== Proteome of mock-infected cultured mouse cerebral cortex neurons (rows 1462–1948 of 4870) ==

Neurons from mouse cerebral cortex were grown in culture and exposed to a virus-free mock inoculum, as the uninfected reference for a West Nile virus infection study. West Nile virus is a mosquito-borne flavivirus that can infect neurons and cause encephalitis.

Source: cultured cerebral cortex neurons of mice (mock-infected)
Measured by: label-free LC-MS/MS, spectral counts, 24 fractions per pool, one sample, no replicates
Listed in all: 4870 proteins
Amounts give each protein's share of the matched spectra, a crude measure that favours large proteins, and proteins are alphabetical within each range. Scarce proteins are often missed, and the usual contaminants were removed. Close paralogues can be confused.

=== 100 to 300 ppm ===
Aarsd1
Ablim1
Abr
Acadl
Acadvl
Acot1/Acot2
Acsl4
Acsl6
Add3
Afap1
Afg3l2
Aftph
Agap1
Ago2
Ahctf1
Ahcyl1/Ahcyl2
Ahdc1
Aifm1
Ak3
Akap1
Akap8
Akr7a2
Akt1
Akt3
Alad
Aldh1b1
Aldh7a1
Anapc5
Ank3
Ankmy2
Ankrd28
Anp32b
Anxa2
Ap3m1
Apaf1
Apba1
Apc2
App
Aprt
Arf4/Arf5
Arf5
Arfgef2
Arfgef3
Arhgap1
Arhgap32
Arih1
Arnt2
Arpc4
Arpc5
Astn1
Atad1
Atp2c1
Atp6v0d1
Atp6v1c1
Atp6v1d
Atp6v1g1
Bag5
Bcl2l13
Bcl9
Bcr
Bop1
Bpnt1
Brd3
Brsk1
Cadm2
Cadm4
Camk2d
Camkk2
Capns1
Caskin1
Cdc23
Cdk11b
Celf1
Cep170b
Cfl2
Chchd3
Chchd6
Chtop
Clic1
Clint1
Clip3
Clmp
Clptm1
Clpx
Clta
Cltb
Cluh
Cnot2
Cnrip1
Cntn1
Cog1
Cog7
Cops6
Coro2b
Cox6b1
Cox6c
Cpd
Cpe
Cplx1
Cpsf3
Cpsf7
Crip2
Crnkl1
Cryzl1
Cstf1
Cstf3
Ctbp2
Ctc1
Ctdp1
Ctif
Cttnbp2
Cyfip1
Cyp51a1
Dab2ip
Dbi
Dbt
Dcaf7
Dcakd
Ddx50
Dhrs1
Dhx8
Dicer1
Dkc1
Dlgap4
Dnajc2
Dnajc3
Dock11
Dock4
Dpf1
Drg1
Dus3l
Dynlt1
Dzip3
Edc3
Efl1
Egfr
Ehmt2
Eif1ax
Eif1b/Eif1
Eif2a
Eif2b4
Eif2b5
Eif2s3y
Eif3m
Eif6
Elac2
Eml1
Eno2
Epb41l2
Epn1
Exoc3
Exoc6b
Exosc10
Faf1
Fam120c
Fermt2
Fip1l1
Fkbp1a
Flot2
Fmnl2
Fnta
Fry
Gak
Galnt2
Gcat
Gdap1
Gemin5
Gfpt1
Gga1
Git2
Gldc
Gna11
Golga4
Golga5
Gorasp2
Gpt2
Gria2
Grip1
Grpel1
Gsk3a
Gsn
Gsr
Gtf2e1
Gtf3c4
Hbs1l
Hdac6
Hdgfl3
Hdhd2
Hecw1
Hprt1
Hsdl1
Htt
Ide
Idi1
Igf2bp1
Ilkap
Impa1
Impdh1
Inpp5f
Ints1
Irf2bp1
Irgq
Islr2
Ist1
Itgb1
Ivns1abp
Iws1
Jakmip1
Jpt1
Jup
Kctd12
Kdm4a
Kdm4b
Kdm5b
Khdrbs3
Kif1b
Kifap3
Kmt2a
Kpna1
L1cam
Larp7
Lemd3
Lig3
Llgl1
Lman1
Lsm14b
Luc7l
Magi1
Magohb/Magoh
Maoa
Map1s
Map2k6
Map4k5
Map7d1
Mapk3
Mapre3
Mat2a
Mccc1
Mcts1
Me1
Med1
Mms19
Mob4
Mon2
Mpped2
Mrpl1
Mrpl12
Mrpl39
Mrps30
Msi1
Mtap
Mtch2
Mthfd1l
Mvb12b
Myo6
Myt1l
Naa25
Naa35
Naa50
Napg
Nat10
Ncln
Ndrg3
Ndufa12
Ndufa5
Ndufa8
Ndufa9
Nedd8
Nfib
Nherf1
Nipsnap1
Nop2
Nos1
Nova1
Nrbp1
Nrxn1
Nt5c2
Nucb2
Nudcd3
Nudt10/Nudt11/Nudt3
Nudt21
Nudt3
Nup188
Nutf2
Nwd2
Ociad1
Os9
Osbp
Osgep
Oxsr1
Paip1
Panx1
Pbx1/Pbx3
Pdap1
Pde1b
Pes1
Pgam5
Pgap1
Pgm2
Phip
Phpt1
Phyhipl
Pik3ca
Pin1
Pip5k1c
Pkn1
Plcl1
Poldip3
Ppa2
Ppig
Ppil4
Ppm1b
Ppm1e
Ppp1r8
Ppp2r1b
Ppp4r3a/Ppp4r3b
Ppp6c
Ppp6r2
Ppp6r3
Prdx3
Prdx4
Prex1
Prkar1a
Prkci
Psd3
Ptcd3
Ptk2
Ptpa
Ptprf
Pum2
Pura
Purb
Pycr3
Qrich1
Rab18
Rab3c
Rac1/Rac2
Ranbp6
Raver1
Rb1cc1
Rbbp6
Rbm10
Rbm12
Rbm15b
Rbm22
Rbm26
Rbm4b
Rcn1
Rdh11
Reep2
Rhot1
Ric8a
Rnf2
Rnpep
Rock2
Rpa1
Rpl15
Rpl27a
Rpl28
Rpl32
Rpl37a
Rpl38
Rprd1b
Rps20
Rptor
Rrp12
Rsu1
RtcA
Rtn3
Sacs
Sap18
Sar1a
Sbno1
Sec23b
Sec23ip
Sec63
Sel1l
Senp7
Septin6
Sfr1
Sgip1
Sgpl1
Shroom2
Sirt2
Slc1a4
Slc25a22/Slc25a18
Slc27a4
Smarcad1
Smpd3
Snap29
Snca
Snu13
Snx12
Spats2
Spen
Sqstm1
Srbd1
Srpk1
Srpk2
Srsf10
Srsf2
Ssh2
Stag2
Stam
Stam2
Stau1
Stmn2
Strn
Strn3
Stub1
Sumo2
Sun2
Surf4
Syngap1
Tacc2
Tbce
Tbl3
Tcof1
Terf2ip
Thoc5
Tia1
Timm50
Tm9sf3
Tm9sf4
Tmed9
Tmem43
Tmsb4x
Tnpo2
Tomm34
Tra2a
Trappc11
Trappc3
Trim32
Trim33
Tsc1
Ttc28
Ttc5
Tut7
Twf1
Twf2
Txlna
Uba5
Ube3c
Ubfd1
Ubr3
Ubxn6
Ubxn7
Ugp2
Usp19
Usp34
Vapb
Vasp
Vat1
Virma
Vps11
Vps18
Vps25
Vps28
Vps33a
Vps45
Vps53
Vta1
Wasf1
Washc5
Wasl
Wbp11
Wdr13
Wdr48
Wdr5
Wdr82
Wiz
Wnk2
Xab2
Xrcc6
Xrn1
Ybx3
Yme1l1
Ythdc2
Ythdf3
Zbtb18
Zc3h11a
Zeb2
Zmym3
Znf532
Zpr1
Zyg11b
Zzef1